**Drosophila melanogaster BcDNA:RH17411 (GEO09647p1) [Q7JRC0]**

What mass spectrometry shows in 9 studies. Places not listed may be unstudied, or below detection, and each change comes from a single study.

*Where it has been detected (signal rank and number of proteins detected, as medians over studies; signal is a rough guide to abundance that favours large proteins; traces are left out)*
- embryo	no. 380 of 1600 (1 study)
- head	no. 1400 of 4600 (2 studies, 890 to 1800)
- testis	no. 2100 of 5700 (1 study)
- midgut	no. 1500 of 2400 (1 study)
- S2R+ cells	no. 2200 of 4200 (1 study)

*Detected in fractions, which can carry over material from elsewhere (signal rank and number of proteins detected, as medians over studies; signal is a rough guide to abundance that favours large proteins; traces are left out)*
- embryo, nucleus	no. 820 of 3600 (1 study)

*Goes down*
- POLγ exonuclease-deficient mtDNA mutator vs tamas wild-type control — fat body of third instar Drosophila melanogaster larvae — 1.8x (n=4)
- Fl(2)d knockdown vs lacZ control knockdown — Drosophila S2R+ cells — quantified only in lacZ control (n=4)

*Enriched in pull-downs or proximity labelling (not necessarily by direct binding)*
- Cmb:GFP with GFP nanobody-TurboID vs flies without Cmb:GFP — streptavidin pull-downs from testes lysates of Drosophila expressing GFP nanobody-TurboID — 2.8x (n=3)